**Yersinia pestis Adenine phosphoribosyltransferase (apt)**

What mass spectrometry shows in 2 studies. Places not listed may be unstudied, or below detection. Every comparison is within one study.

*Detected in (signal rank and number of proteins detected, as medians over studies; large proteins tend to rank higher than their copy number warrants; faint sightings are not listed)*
cultured cells — no. 300 of 1600 (1 study)
flea proventriculus (Yersinia pestis with Xenopsylla cheopis) — no. 830 of 1300 (1 study)

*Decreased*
hdfR deletion vs wild type, grown at 21 °C — Yersinia pestis KIM10+ grown in LB broth at 21 °C to mid-exponential phase — 1.5× (n=5)